B3KM47 – cDNA FLJ10273 fis, clone HEMBB1001137, highly similar to SEC23-interacting protein in Homo sapiens

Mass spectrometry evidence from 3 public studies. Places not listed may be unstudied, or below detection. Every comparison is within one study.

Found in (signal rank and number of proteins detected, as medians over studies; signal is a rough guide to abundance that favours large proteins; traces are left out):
• hTERT-BJ-5ta fibroblasts | rank 940 of 2300 (1 study)
• coronary artery smooth muscle cells | rank 1300 of 3800 (1 study)
• gingival fibroblasts (Homo sapiens with Human alphaherpesvirus 1) | rank 1600 of 5200 (1 study)